VIT_02s0025g04610, Uncharacterized protein in Vitis vinifera

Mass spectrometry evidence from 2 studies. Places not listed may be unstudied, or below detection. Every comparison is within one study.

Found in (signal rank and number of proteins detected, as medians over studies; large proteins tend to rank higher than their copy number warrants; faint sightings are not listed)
leaf petiole (Vitis vinifera with Grapevine red blotch virus): rank 1200 of 4000 (1 study)
young leaf (Vitis vinifera with Grapevine red blotch virus): rank 1300 of 2400 (1 study)
leaf (Vitis vinifera with Grapevine red blotch virus): rank 1500 of 2400 (1 study)
leaf petiole: rank 1900 of 3900 (1 study)

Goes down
veraison vs pre-veraison, in berry mesocarp of Niagara Rosada grapevine: 4.3× (n=3)
post-veraison vs pre-veraison, in berry mesocarp of Niagara Rosada grapevine: 4× (n=3)